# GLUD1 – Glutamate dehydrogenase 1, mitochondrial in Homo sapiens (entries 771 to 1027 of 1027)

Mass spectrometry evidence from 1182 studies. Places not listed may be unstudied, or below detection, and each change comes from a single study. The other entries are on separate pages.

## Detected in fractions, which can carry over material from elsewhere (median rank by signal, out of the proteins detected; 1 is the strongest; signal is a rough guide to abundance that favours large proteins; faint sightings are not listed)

• H522 cells, culture medium; no. 340 of 1300 (1 study)
• HCT116 cells, membranes; no. 540 of 3100 (2 studies, 500 to 580)
• nasal epithelial cells, mucus; no. 630 of 4000 (1 study)
• BLaER1 cells, chromatin; no. 700 of 4800 (1 study)
• HIPEC cells, extracellular vesicles (Homo sapiens with Human betaherpesvirus 5); no. 490 of 2300 (1 study)
• mesenchymal stromal cells, extracellular vesicles; no. 480 of 2200 (1 study)
• DiFi cells, extracellular nanoparticles; no. 390 of 1300 (1 study)
• BEAS-2B cells, cytoplasm; no. 670 of 3800 (1 study)
• blood plasma, extracellular vesicles; no. 560 of 2700 (2 studies, 490 to 630)
• HT-29 cells, culture medium; no. 510 of 2200 (1 study)
• fetal cortex cerebroids, soluble ECM fraction; no. 590 of 2800 (1 study)
• C-33 A cells, cytoplasm; no. 540 of 2300 (1 study)
• MDA-MB-231 cells, culture medium; no. 600 of 2800 (2 studies, 520 to 680)
• dental pulp stem cells, culture medium; no. 540 of 2300 (1 study)
• pancreatic cancer cell lines, nucleus; no. 600 of 2800 (1 study)
• K562 cells, lysosomes; no. 700 of 3700 (1 study)
• HBEC34-KT cells, culture medium; no. 840 of 5000 (1 study)
• plasma cells, cell surface; no. 710 of 3500 (1 study)
• U937 cells, culture medium; no. 550 of 2100 (1 study)
• HEK293F cells, cytoplasm; no. 940 of 5700 (1 study)
• vascular smooth muscle cells, extracellular vesicles; no. 780 of 3900 (1 study)
• HEK293T cells, microsomes; no. 1000 of 6400 (1 study)
• PNT2 cells, membranes; no. 710 of 3000 (1 study)
• LoVo cells, culture medium; no. 600 of 2100 (1 study)
• RPE1 cells, chromatin; no. 880 of 4600 (1 study)
• engineered vascular tissue, ECM-enriched extract (guanidine); no. 1200 of 7800 (1 study)
• PC-3 cells, extracellular vesicles; no. 820 of 3600 (1 study)
• COLO 205 cells, culture medium; no. 670 of 2200 (1 study)
• MDA-MB-468 cells, culture medium; no. 710 of 2400 (1 study)
• Huh7 cells, cytoplasm; no. 1100 of 5700 (1 study)
• HEK293 cells, culture medium; no. 750 of 2500 (1 study)
• HEK293 cells, polysome fractions 9-10; no. 820 of 2900 (1 study)
• Huh7 cells, nucleus; no. 1100 of 4200 (1 study)
• A549 cells, late endosomes (Homo sapiens with Influenza A virus); no. 1500 of 7200 (1 study)
• HEK293 cells, chromatin; no. 1300 of 4500 (1 study)
• iPSC-derived cardiac fibroblast matrix, decellularized extracellular matrix; no. 1400 of 5700 (1 study)
• metastatic melanoma tissue, extracellular vesicles; no. 1700 of 6000 (1 study)
• fibroblasts, cytosol; no. 1800 of 6100 (1 study)
• A549 cells, early endosomes (Homo sapiens with Influenza A virus); no. 2200 of 7400 (1 study)

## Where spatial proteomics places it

• mitochondrion; U2OS cells, Flp-In 293 cells, MRC-5 cells, fibroblasts, liver, HEK293 cells, SGBS adipocytes, THP-1 cells, iNeurons, iPSC-CMs, CFBE41o- cells

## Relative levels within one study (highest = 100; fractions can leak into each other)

• liver cancer cell lines 100, upper aerodigestive tract cancer cell lines 97, biliary tract cancer cell lines 86, pancreas cancer cell lines 80, down to haematopoietic and lymphoid cancer cell lines 43
• HCC1419 cells 100, CAL-51 cells 64, HCC1143 cells 60, T47D cells 56, down to SUM149PT cells 41
• SUM185PE cells 100, MDA-MB-453 cells 90, MDA-MB-231 cells 82, BT-549 cells 68, down to HCC1937 cells 47
• hepatocytes 100, Kupffer cells 20, hepatic stellate cells 3, liver sinusoidal endothelial cells 3
• HL-60 cells 100, Kasumi-1 cells 91, ME-1 cells 90, MM1 cells 72, down to UT-7 cells 23
• RPMI-7951 cells 100, A375 cells 72, SK-MEL-3 cells 61, G-361 cells 53, down to SH-4 cells 35
• Kasumi-10 cells 100, TALL-104 cells 85, TMD5 cells 83, MN-60 cells 81, down to KARPAS-45 cells 41
• KYSE-270 cells 100, SU.86.86 cells 86, TT cells 60, COR-L24 cells 22
• Caco-2 cells membranes 100, SK-BR-3 cells membranes 20, PNT2 cells membranes 12
• HUVEC 100, iPSC-derived endothelial cells 82, induced pluripotent stem cells 30
• CAL-33 cells 100, Jurkat cells 53, HEK293T cells 44, SK-N-AS cells 43
• RPE1 cells 100, HEK293T cells 72, HCT116 cells 67, U2OS cells 57
• HepG2 cells 100, Hep3B cells 46, Huh7 cells 34, HuH-1 cells 27, down to PH5CH hepatocytes 7
• cancer-associated fibroblasts culture medium 100, colorectal cancer cell lines culture medium 65, pancreatic cancer cell lines culture medium 63, lung cancer cell lines culture medium 54
• HepG2 cells 100, LNCaP cells 46, Jurkat cells 28, RKO cells 26, down to U2OS cells 12
• HepG2 cells 100, Hep3B cells 46, Huh7 cells 34, HuH-1 cells 27, down to PH5CH-LTm cells 7
• astrocytes 100, GIN31 cells 56, GIN28 cells 53, GIN8 cells 36
• astrocytes membranes 100, GIN31 cells membranes 43, GIN28 cells membranes 41, GIN8 cells membranes 32
• MCF10A cells 100, MDA-MB-231 cells 27, BT-549 cells 22
• fractions of HEK293T cells: whole 100, REEP5-positive ER membrane vesicles 40, microsomes 29
• fractions of HEK293T cells: whole 100, microsomes 18, SEC61b-positive ER membrane vesicles 14
• fractions of MDA-MB-231 cells: motile vesicles 100, blebbisomes 50, large extracellular vesicles 42, small extracellular vesicles 1

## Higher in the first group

• 6 Gy irradiation (48 h) vs untreated, in PBRM1 knockout cells — human 1BR3-hTERT immortalized fibroblasts — 1.4x (n=2)
• adipogenic differentiation (14 days) vs undifferentiated — human bone marrow-derived mesenchymal stromal cells expanded in culture — 1.9x (n=5)
• cortical organoids (IDMA medium) vs undifferentiated iPSCs — 10-week cortical organoids differentiated from human induced pluripotent stem cells vs human induced pluripotent stem cells (UCLiOO017-A-1 line) — 1.7x (n=3)
• conversion into adipocyte-like cells vs non-converted fibroblasts — normal human dermal fibroblasts cultured in vitro — 1.7x (n=6)
• 30 days of differentiation vs undifferentiated stem cells — human neocortex-derived neuroepithelial stem cell cultures — 3.1x (n=3)
• 60 days of differentiation vs undifferentiated stem cells — human neocortex-derived neuroepithelial stem cell cultures — 4x (n=3)
• 90 days of differentiation vs undifferentiated stem cells — human neocortex-derived neuroepithelial stem cell cultures — 3.1x (n=3)
• 120 days of differentiation vs undifferentiated stem cells — human neocortex-derived neuroepithelial stem cell cultures — 3.5x (n=2)
• rosiglitazone vs solvent control — adipocytes differentiated in culture from stromal vascular fraction cells of human subcutaneous adipose tissue — 2.5x (n=7)
• 3D bioreactor vs 2D plate culture, exomeres — conditioned medium of human DiFi colorectal cancer cells — 4.7x (n=3)
• 3D bioreactor vs 2D plate culture, supermeres — conditioned medium of human DiFi colorectal cancer cells — quantified only in Supermere 3D (n=3)
• doxycycline-induced EWSR1-FLI1 knockdown vs untreated — human EW-1 Ewing sarcoma cells with doxycycline-inducible EWSR1-FLI1 shRNA — 1.8x (n=3)
• doxycycline-induced EWSR1-FLI1 knockdown vs untreated — human EW-7 Ewing sarcoma cells with doxycycline-inducible EWSR1-FLI1 shRNA — 1.6x (n=3)
• YRDC knockdown vs control knockdown, both in high threonine medium — human GSC456 glioblastoma stem cells — 1.4x (n=4)
• CSC-enriched spheroids in serum-free 3D culture vs adherent parental cells in serum-containing medium — human HCT116 colorectal cancer cells — 2.2x (n=3)
• day 12 of hepatogenic differentiation vs day 0 undifferentiated — human induced pluripotent stem cells undergoing hepatogenic differentiation — 9.4x (n=4)
• day 12 of HC3X differentiation vs day 0 undifferentiated — human induced pluripotent stem cells undergoing hepatogenic differentiation — 15x (n=4)
• day 20 of HC3X differentiation vs day 0 undifferentiated — human induced pluripotent stem cells undergoing hepatogenic differentiation — 14x (n=4)
• vaccinia virus infection (18 h) vs mock — human HFFF-TERT fibroblasts, cell-surface glycoprotein enrichment — 2.2x (n=2)
• narciclasine (24 h) vs DMSO — human HMC3 microglial cells — 1.9x (n=3)
• Torin2 (24 h) vs DMSO — human HMC3 microglial cells — 2.1x (n=3)
• RSL3 vs vehicle (DMSO) — human HT-1080 fibrosarcoma cells — 1.4x (n=3)
• PHD2 and GSTP1 double knockout vs control — human HT29 colorectal cancer cells — 1.7x (n=3)
• MERS-CoV infection (24 h) vs mock — human Huh7 hepatoma cells — 1.3x (n=3)
• replicative senescent vs proliferative, both ATP-supplemented — NP-40-soluble fraction of human IMR90 lung fibroblasts — 1.6x (n=4)
• serum starvation (0.01% FBS, 1 day) vs complete medium — proliferative early-passage human IMR90 lung fibroblasts — 1.5x (n=3)
• induced hepatocytes vs iPSCs, both control — induced hepatocytes differentiated from human iPSCs in culture vs human induced pluripotent stem cells — 9.2x (n=5)
• differentiation time point 10 vs time point 1 — human iPSC-derived NGN2-induced glutamatergic neurons — 3.4x (n=2)
• day 6 vs day 0 of neuronal differentiation — H9 human embryonic stem cells differentiating into induced neurons by NGN2 induction — 1.5x (n=2)
• day 8 vs day 0 of neuronal differentiation — H9 human embryonic stem cells differentiating into induced neurons by NGN2 induction — 2.2x (n=2)
• day 10 vs day 0 of neuronal differentiation — H9 human embryonic stem cells differentiating into induced neurons by NGN2 induction — 2.3x (n=2)
• day 12 vs day 0 of neuronal differentiation — H9 human embryonic stem cells differentiating into induced neurons by NGN2 induction — 1.9x (n=2)
• ATG12 knockout vs wild type — day-12 induced neurons derived from human H9 embryonic stem cells — 1.8x (n=3)
• 9 days of differentiation vs undifferentiated iPSCs — human iPSC-derived NGN2-induced glial-free excitatory neurons (igNeurons) differentiated from iPSCs — 1.6x (n=3)
• day 40 neurons vs undifferentiated iPSCs — human iPSC-derived NGN2-induced glial-free excitatory neurons (igNeurons) differentiated from iPSCs — 2x (n=3)
• day 7 of neuronal induction vs undifferentiated iPSCs — human iPSC-derived cells carrying doxycycline-inducible NGN2, cultured feeder-free — 1.5x (n=3)
• day 14 of neuronal induction vs undifferentiated iPSCs — human iPSC-derived cells carrying doxycycline-inducible NGN2, cultured feeder-free — 1.7x (n=3)
• day 60 vs day 5 of maturation, wild type — human iPSC-derived cardiomyocytes — 3.5x (n=3)
• iPSC-derived endothelial cells (day 21) vs undifferentiated iPSCs — human iPSC-derived endothelial cells vs human induced pluripotent stem cells — 2.7x (n=3)
• day 7 of neuronal differentiation vs undifferentiated iPSCs — human KOLF2.1J iPSCs differentiated into neurons in culture — 1.7x (n=5)
• day 10 of neuronal differentiation vs undifferentiated iPSCs — human KOLF2.1J iPSCs differentiated into neurons in culture — 1.9x (n=5)
• day 14 of neuronal differentiation vs undifferentiated iPSCs — human KOLF2.1J iPSCs differentiated into neurons in culture — 1.8x (n=5)
• day 21 of neuronal differentiation vs undifferentiated iPSCs — human KOLF2.1J iPSCs differentiated into neurons in culture — 1.6x (n=5)
• day 28 of neuronal differentiation vs undifferentiated iPSCs — human KOLF2.1J iPSCs differentiated into neurons in culture — 1.7x (n=5)
• day 7 of differentiation vs day 0 iPSCs — human Ff-I01 iPSCs differentiated into hepatocyte-like cells in 2D culture — 1.6x (n=3)
• day 9 of differentiation vs day 0 iPSCs — human Ff-I01 iPSCs differentiated into hepatocyte-like cells in 2D culture — 1.6x (n=3)
• day 11 of differentiation vs day 0 iPSCs — human Ff-I01 iPSCs differentiated into hepatocyte-like cells in 2D culture — 3.2x (n=3)
• day 13 of differentiation vs day 0 iPSCs — human Ff-I01 iPSCs differentiated into hepatocyte-like cells in 2D culture — 16x (n=3); this study has 2 more such comparisons
• chronic BRAF-inhibitor resistant vs parental, both DMSO-treated — human K029A melanoma cells — 1.5x (n=3)
• PMA vs untreated, in SNORD91A-inactivated cells — human K562 cells with SNORD91A gene inactivated — 1.8x (n=4)
• imatinib-resistant ImR vs parental K562, both drug-free — human K562 chronic myeloid leukemia cells and their imatinib-resistant derivative ImR — 1.4x (n=4)
• differentiation day 1 (24 h) vs proliferating myoblasts (day -1) — immortalized human KM155C25 skeletal muscle satellite cells — 1.3x (n=3)
• differentiation day 4 (96 h) vs proliferating myoblasts (day -1) — immortalized human KM155C25 skeletal muscle satellite cells — 1.3x (n=3)
• hepatocellular carcinoma vs intrahepatic cholangiocarcinoma on normal liver — fresh-frozen tumour tissue from patients with liver or bile duct cancers — 4.1x (n=6)
• 10 nM R1881 vs ethanol vehicle — human LNCaP cells grown in charcoal-stripped serum medium — 2.6x (n=3)
• compound T (48 h) vs DMSO — human LNCaP cells — 1.7x (n=3)
• day 15 of differentiation vs day 0, wild type — human LUHMES cells differentiated towards neurons in culture — 1.6x (n=3)
• co-culture with neural progenitor cells vs spheroids alone — human MCF-7 breast cancer cells FACS-sorted from 3D spheroids — 1.3x (n=4)
• long-term estrogen-deprived (LTED) vs parental, both serum-starved and unstimulated — human MCF7 breast cancer cells — 1.8x (n=3)
• long-term estrogen-deprived (LTED) cells in their own estrogen-free medium vs parental cells in normal medium — human MCF7 breast cancer cells — 1.7x (n=3)
• long-term estrogen deprivation vs parental regular medium — human MCF7 breast cancer cells — 1.9x (n=3)
• palbociclib (7 days) vs DMSO, in serum-containing medium — human MDA-MB-231 breast cancer cells — 1.7x (n=2)
• palbociclib (7 days) vs DMSO, serum-free medium for the last 24 h — human MDA-MB-231 breast cancer cells — 1.5x (n=3)
• palbociclib (7 days) vs DMSO — serum-free culture medium of human MDA-MB-231 breast cancer cells — 1.7x (n=3)
• doxycycline-induced EWSR1-FLI1 knockdown vs untreated — human MHH-ES-1 Ewing sarcoma cells with doxycycline-inducible EWSR1-FLI1 shRNA — 1.8x (n=3)
• 100 nM crenolanib vs DMSO control — human MOLM-14 acute myeloid leukemia cells — 1.4x (n=3)
• crenolanib plus HPI-1 combination vs DMSO control — human MOLM-14 acute myeloid leukemia cells — 1.3x (n=3)
• doxycycline-induced CDS2 knockout vs DMSO vehicle — human OMM2.5 uveal melanoma cells expressing Cas9 with a doxycycline-inducible CDS2 sgRNA — 1.5x (n=3)
• day 59 duct-like organoids vs day 13 pancreatic progenitors — pancreatic cells differentiated in vitro from human embryonic stem cell line HUES8 — 2.2x (n=3)
• 500 nM brequinar (7 days) vs DMSO — human PaTu-8902 pancreatic cancer cells — 1.8x (n=3)
• 5 uM brequinar (7 days) vs DMSO — human PaTu-8902 pancreatic cancer cells — 1.8x (n=3)
• 5 uM brequinar (24 h) vs DMSO — human PaTu-8988T pancreatic cancer cells — 1.4x (n=3)
• day 3 vs day 0 of neuronal induction, 2D culture — human ReNcell neural stem cells differentiated into neurons — 1.6x (n=2)
• day 8 vs day 0 of neuronal induction, 2D culture — human ReNcell neural stem cells differentiated into neurons — 3x (n=2)
• day 18 vs day 0 of neuronal induction, 2D culture — human ReNcell neural stem cells differentiated into neurons — 3.6x (n=2)
• day 3 vs day 0 of neuronal induction, 3D culture — human ReNcell neural stem cells differentiated into neurons — 2.1x (n=2); this study has 2 more such comparisons
• retinoic acid in 10% FBS for 6 days vs undifferentiated — human SH-SY5Y neuroblastoma cells — 1.8x (n=3)
• retinoic acid then retinoic acid plus TPA in 3% FBS for 6 days vs undifferentiated — human SH-SY5Y neuroblastoma cells — 1.6x (n=3)
• differentiation for 10 days vs undifferentiated, wild type — human SH-SY5Y neuroblastoma cells — 2.6x (n=3)
• oxaliplatin vs untreated, both with scramble siRNA — human SW620 colorectal cancer cells — 1.9x (n=3)
• oxaliplatin vs untreated, both with OGT knockdown — human SW620 colorectal cancer cells — 2.1x (n=3)
• SW620 vs SW480 cells — human SW620 colorectal adenocarcinoma cells vs human SW480 colorectal adenocarcinoma cells — 1.7x (n=3)
• Semliki Forest virus infection vs mock — human THP-1 cells — 1.7x (n=4)
• MVA infection (12 h) vs mock-infected (12 h) — PMA-differentiated human THP-1 macrophages — 1.5x (n=2)
• MVA infection with cytosine arabinoside (12 h) vs mock-infected (12 h) — PMA-differentiated human THP-1 macrophages — 1.4x (n=2)
• PMA-differentiated M0 macrophages vs undifferentiated THP-1 monocytes — PMA-differentiated human THP-1 macrophages vs human THP-1 cells — 3.2x (n=3)
• H-RAS G12V expression vs hTERT/SV40-immortalized cells — human TIG-3 diploid fibroblasts — 1.5x (n=4)
• CPSF6 knockdown vs non-silencing control, both at 39 °C — human U-2 OS osteosarcoma cells — 1.5x (n=4)
• DON vs untreated — human U937 promonocytic cells — 1.4x (n=3)
• DON plus prostratin vs untreated — human U937 promonocytic cells — 1.4x (n=3)

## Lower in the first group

• 22Rv1 prostate cancer cells vs benign RWPE-1 cells, both in MEM — human 22Rv1 prostate cancer cells vs human RWPE-1 benign prostate epithelial cells — 1.8x (n=3)
• EBV infection (2 days) vs uninfected — primary B cells isolated from human peripheral blood and cultured — 1.6x (n=3)
• EBV infection (4 days) vs uninfected — primary B cells isolated from human peripheral blood and cultured — 3x (n=3)
• EBV infection (7 days) vs uninfected — primary B cells isolated from human peripheral blood and cultured — 3.1x (n=3)
• EBV infection (14 days) vs uninfected — primary B cells isolated from human peripheral blood and cultured — 3x (n=3)
• EBV infection (28 days) vs uninfected — primary B cells isolated from human peripheral blood and cultured — 2.8x (n=3)
• BT-549 triple-negative breast cancer cells vs non-tumorigenic MCF-10A cells — human BT-549 breast cancer cells vs human MCF-10A breast epithelial cells — 4.5x (n=9)
• colorectal cancer vs adenoma — colorectal carcinoma tissue vs colorectal adenoma tissue — 1.5x (n=30)
• FBL knockdown vs scrambled control, 96 h — cultured human cells — 1.4x (n=3)
• DRESS vs healthy skin — pan-cytokeratin-positive keratinocytes laser-microdissected from FFPE skin biopsies of people — 1.5x (n=5)
• toxic epidermal necrolysis vs healthy skin — pan-cytokeratin-positive keratinocytes laser-microdissected from FFPE skin biopsies of people — 1.5x (n=5)
• BRG1 knockout after 8 months vs early time point — human HCT116 colorectal cancer cells — 1.3x (n=2)
• HNF4A DNA-binding domain deletion vs wild type, at day 9 — hepatic progenitor cells (day 9 of differentiation) derived from human embryonic stem cells — 8.2x (n=4)
• HNF4A SUMO consensus motif mutant (K365R, D367A) vs wild type, at day 9 — hepatic progenitor cells (day 9 of differentiation) derived from human embryonic stem cells — 1.6x (n=4)
• HNF4A DNA-binding domain deletion vs wild type, at day 16 — immature hepatocytes (day 16 of differentiation) derived from human embryonic stem cells — 8.3x (n=4)
• PLD3 knockout vs wild type — human HMC3 microglia cells — 1.5x (n=3)
• 25 µM mitragynine (24 h) vs DMSO vehicle — human HT-29 colorectal adenocarcinoma cells — 2.2x (n=5)
• 50 µM mitragynine (24 h) vs DMSO vehicle — human HT-29 colorectal adenocarcinoma cells — 5.9x (n=5)
• iPSC 201B7 vs parental dermal fibroblasts — human induced pluripotent stem cells 201B7 vs human dermal fibroblasts HDF1388 in culture — 3.6x (n=3)
• lesional vs non-lesional skin of psoriasis patients — laser-microdissected inner epidermis (excluding stratum corneum) of human skin biopsies — 1.8x (n=8)
• lesional psoriasis skin vs healthy control skin — laser-microdissected inner epidermis (excluding stratum corneum) of human skin biopsies — 1.9x (n=8)
• passage 0 vs day 17 of differentiation — human induced pluripotent stem cells differentiated into keratinocytes in culture — 1.6x (n=5)
• MYLIP knockdown vs non-targeting control — lysosomes isolated by Lyso-IP from human K562 CRISPRi cells (total lysosomal extract) — 1.3x (n=3)
• polyomavirus BK nephropathy vs stable graft function control — formalin-fixed paraffin-embedded kidney transplant biopsies from patients — 2.2x (n=5, technical repeats)
• diabetic kidney disease vs non-diseased kidney — formalin-fixed paraffin-embedded kidney explant tissue from humans — 1.8x (n=5)
• day 34 vs day 22 of differentiation — kidney organoids differentiated from human induced pluripotent stem cells — 1.8x (n=3)
• hepatocellular carcinoma tumor vs adjacent non-tumor tissue — liver tissue from patients with hepatocellular carcinoma — 3.4x (n=124)
• hepatocellular carcinoma tumor vs matched adjacent non-tumor tissue — liver tissue of hepatocellular carcinoma patients — 2.6x (n=8)
• lymphocyte-rich hepatocellular carcinoma vs adjacent normal tissue — formalin-fixed paraffin-embedded liver tissue from patients with hepatocellular carcinoma — 2x (n=13)
• hepatocellular carcinoma tumor vs adjacent non-tumorous liver — immune cell-depleted cell pellets (tumor, hepatocyte and stromal cells) from liver tissue of patients with hepatocellular carcinoma — 1.5x (n=29)
• severe alcohol-related hepatitis vs healthy liver — RIPA-soluble protein fraction of human liver tissue — 3.8x (n=11)
• alcohol-related cirrhosis vs healthy liver — RIPA-soluble protein fraction of human liver tissue — 2.5x (n=11)
• lung adenocarcinoma vs matched adjacent normal lung — surgically resected lung tissue from lung adenocarcinoma patients — 1.8x (n=22)
• large cell neuroendocrine carcinoma vs adenocarcinoma — early-stage non-small cell lung cancer tumours — 1.4x (n=10)
• TGF-β1 (10 days) vs untreated — human MCF10A cells — 1.6x (n=2)
• TR-57 (150 nM, 48 h) vs DMSO vehicle — human MDA-MB-231 triple-negative breast cancer cells — 3.1x (n=11)
• MDA-MB-231 triple-negative breast cancer cells vs non-tumorigenic MCF-10A cells — human MDA-MB-231 breast cancer cells vs human MCF-10A breast epithelial cells — 3.7x (n=9)
• IGF1 supplementation vs none, day 5 of differentiation — primary human myotubes differentiated in culture from skeletal muscle myoblasts in serum-free medium — 1.6x (n=4)
• long-term zinc treatment vs untreated — human PC-3 prostate cancer cells — 1.6x (n=3)
• PC3 prostate cancer cells vs benign RWPE-1 cells, both in MEM — human PC3 prostate cancer cells vs human RWPE-1 benign prostate epithelial cells — 6.8x (n=3)
• leiomyosarcoma vs undifferentiated pleomorphic sarcoma — formalin-fixed paraffin-embedded soft tissue sarcoma tumours from patients — 1.7x (n=10)
• periprosthetic joint infection vs non-infectious arthroplasty failure — sonicate fluid from arthroplasty components removed at revision surgery from people — 2.8x (n=24)
• TNF plus Smac mimetic plus IDN-6556 (3 h) vs untreated — culture supernatant of human U937 cells — 2.1x (n=4)
• IDN-6556 added to TNF plus Smac mimetic (3 h) — culture supernatant of human U937 cells — 2.6x (n=4)
• TNF plus Smac mimetic plus IDN-6556 (7 h) vs untreated — culture supernatant of human U937 cells — 3.2x (n=4)

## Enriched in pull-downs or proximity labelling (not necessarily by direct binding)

• FLAG-RSK3 pull-down vs empty FLAG vector pull-down — anti-FLAG pull-downs from human 293GP cells — 5.1x (n=3)
• 3xFLAG-AMBRA1 pull-down vs 3xFLAG alone — anti-FLAG pull-downs from human BT-12 atypical teratoid rhabdoid tumor cells — 2.1x (n=5)
• PHB2-BirA*-Flag pull-down vs BirA*-Flag alone — streptavidin pull-downs from human cultured cells expressing BirA*-Flag fusions — 3.8x (n=3)
• HMGN5-GFP pull-down vs GFP alone — anti-GFP pull-downs from human Flp-In cells expressing GFP, induced with doxycycline — 2.2x (n=3)
• RPAP3 BioID vs EGFP BioID, with FBS — streptavidin pull-downs of BioID-labelled proteins from human Flp-In T-REx 293 cells — 2.3x (n=3)
• TOM20-miniTurbo BioID vs CPT1A-miniTurbo BioID control — streptavidin pull-downs of biotinylated proteins from human HCT116 cells expressing endogenous miniTurbo fusions — 2.7x (n=2)
• wild-type GCase pull-down vs empty vector control — anti-FLAG pull-downs from human Flp-In T-REx HEK293 cells inducibly expressing V5-FLAG-tagged GCase or empty vector — 6.4x (n=2)
• E326K GCase pull-down vs empty vector control — anti-FLAG pull-downs from human Flp-In T-REx HEK293 cells inducibly expressing V5-FLAG-tagged GCase or empty vector — 12x (n=2)
• L444P GCase pull-down vs empty vector control — anti-FLAG pull-downs from human Flp-In T-REx HEK293 cells inducibly expressing V5-FLAG-tagged GCase or empty vector — 6.3x (n=2)
• DOR-APEX2 pull-down vs cytoplasmic GFP-APEX2 pull-down, both with non-targeting siRNA — streptavidin pull-downs of APEX2-biotinylated proteins from human HEK293 Flp-In cells — 2.2x (n=3)
• MTS-APEX2 labelling pull-down vs negative control — streptavidin pull-downs of biotin-labelled proteins from human HEK293 cells expressing mitochondrial matrix-targeted APEX2 — 8.9x (n=3)
• GFP-TRIB2 pull-down vs GFP alone — anti-GFP pull-downs from human HEK293T cells transiently expressing GFP-fusion proteins — 5.7x (n=3)
• AKAP2 pull-down vs empty vector pull-down — Strep-Tactin pull-downs from human HEK293T cells — 2.1x (n=3)
• NS1 T585E-GFP pull-down vs GFP alone — anti-GFP pull-downs from human Hep3B hepatocellular carcinoma cells — 4.5x (n=4)
• surface-biotinylated capture vs control capture, hypoxia — streptavidin pull-downs from human U87MG glioma cells — 7x (n=3)
• endocytosed biotinylated capture vs control capture, hypoxia — streptavidin pull-downs from human U87MG glioma cells — 6x (n=3)

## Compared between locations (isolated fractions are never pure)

• late vs early endosomes, infected without amphotericin B — Homo sapiens A549 cells — 1.7x higher (n=3)
• density fraction 4 (endo-lysosomal-enriched EVs) vs fraction 1 (plasma membrane-enriched EVs) — extracellular vesicles isolated by density gradient from postmortem brain tissue of individuals with Alzheimer's disease — 2.6x lower (n=8)
• density fraction 7 (mitochondria-enriched EVs) vs fraction 4 (endo-lysosomal-enriched EVs) — extracellular vesicles isolated by density gradient from postmortem brain tissue of individuals with Alzheimer's disease — 2x higher (n=8)
• density fraction 8 vs fraction 1 — extracellular vesicles isolated by density gradient from postmortem brain tissue of individuals with Alzheimer's disease — 2.6x higher (n=5)
• immune-enriched vs tumor-enriched cellular neighborhood — archival FFPE triple-negative breast cancer tissue, laser-microdissected cellular neighborhoods — 1.5x higher (n=4)
• CAF secretome vs colorectal cancer cell secretome — Homo sapiens culture medium — 1.6x higher (n=9)
• membrane/organelle fraction vs cytosol, resting cells — Homo sapiens CD4+ T cells — 3.6x higher (n=3)
• isolated cerebral vessels vs bulk cortical tissue — cortical brain tissue of healthy adult humans — 3.1x lower (n=4)
• cortical plate vs ventricular zone — microdissected layers of human developing neocortex — 2.8x lower (n=4, technical repeats)
• exomeres vs extracellular vesicle pellet, 2D culture — conditioned medium of human DiFi colorectal cancer cells — 22x higher (n=3)
• exomeres vs extracellular vesicle pellet, 3D culture — conditioned medium of human DiFi colorectal cancer cells — 4.1x higher (n=3)
• epithelium overlying fibroblastic foci vs IPF alveoli — laser-capture microdissected formalin-fixed lung tissue from humans — 1.6x lower (n=11)
• fibroblasts vs iPSCs — Homo sapiens — 1.6x higher (n=3)
• foreskin fibroblasts vs H9 embryonic stem cells — Homo sapiens — 1.3x higher (n=3)
• foreskin fibroblasts vs HS980 embryonic stem cells — Homo sapiens — 1.6x higher (n=3)
• nuclear vs cytoplasmic fraction, mock-infected — Homo sapiens foreskin fibroblasts — 8.9x lower (n=3)
• nuclear fraction vs cytoplasmic fraction — Homo sapiens HEK293F cells — 6.6x lower (n=4)
• microsomes vs cell lysate — human HEK293T cells expressing cleavable epitope-tagged REEP5 — 3.4x lower (n=3)
• microsomes vs cell lysate — human HEK293T cells expressing cleavable epitope-tagged SEC61b — 5.5x lower (n=3)
• hepatic stellate cells vs hepatocytes — Homo sapiens — 28x lower (n=3)
• HepG2 cells vs PH5CH hepatocytes — Homo sapiens — 13x higher (n=3)
• HT-29 cells vs iPSCs — Homo sapiens — 1.5x higher (n=3)
• Huh-7 Lunet hepatoma cells vs HEK293 cells — Homo sapiens — 8.4x higher (n=4)
• HUVECs vs iPSCs — Homo sapiens — 3.4x higher (n=3)
• neurites vs somata, wild-type ZNF804A — Homo sapiens iPSC-derived cortical neurons — 1.6x lower (n=5)
• CD44-negative GLAST-negative oligodendrocyte-like cells vs CD44-positive GLAST-positive astrocyte-like cells — sorted cells of the IDH1-mutant astrocytoma-derived line LGG275 after growth factor withdrawal — 4.8x lower (n=3)
• liver sinusoidal endothelial cells vs hepatocytes — Homo sapiens — 36x lower (n=3)
• MCF-7 vs HEK293 cells — Homo sapiens — 1.6x higher (n=3)
• MoVes vs small EVs — extracellular vesicles from human MDA-MB-231 breast cancer cells — 120x higher (n=3)
• nucleus vs whole cell input — human neural stem cells — 2x lower (n=4)
• nucleus vs cytosol — human neural stem cells — 2.1x lower (n=4)
• hSYN1::dTomato+ neurons vs SOX2::EGFP+ progenitors at day 60 — Homo sapiens — 1.4x lower (n=3)
• stroma vs tumor epithelium — Homo sapiens — 2x lower (n=15)
• small extracellular vesicles vs cell lysate — human SW480 colorectal cancer cells — quantified only in SW480 lysate (n=3)
• small membrane-bound remnants vs cell lysate — human SW480 colorectal cancer cells — 3.5x lower (n=3)
• large extracellular vesicles vs cell lysate — human SW620 colorectal cancer cells — 15x lower (n=3)
• small membrane-bound remnants vs cell lysate — human SW620 colorectal cancer cells — 1.9x lower (n=3)
• fibroblast-like synoviocytes vs mesenchymal stromal cells — Homo sapiens — 2.1x higher (n=5)

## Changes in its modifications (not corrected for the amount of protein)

• K147 GlyGly(K) remnant of ubiquitin and ISG15 conjugation (P00367): ISG15 knockdown vs control — lipid droplets isolated from oleic acid-treated, Mycobacterium tuberculosis-infected human THP-1 macrophages — quantified only in Control (n=3)
• K503 acetylation (P00367): HDAC3 knockout with catalytically inactive HDAC3 vs wild type — human HAP1 cells — 1.6x higher (n=3)
• S501 phosphorylation (P00367): USP7 inhibitor (2 h) vs untreated — human retinal pigment epithelial cells — 1.4x higher (n=3)
• S501 phosphorylation (P00367): USP7 inhibitor (4 h) vs untreated — human retinal pigment epithelial cells — 1.8x higher (n=2)
• S79 phosphorylation (P00367): copanlisib plus subasumstat (24 h) vs vehicle control (24 h) — human pancreatic ductal adenocarcinoma cells — 1.8x higher (n=3)
• Y512 phosphotyrosine (P00367): ETC-159 (56 h) vs vehicle — orthotopic xenograft tumours of human HPAF-II pancreatic cancer cells in NSG mice — 1.7x higher (n=5)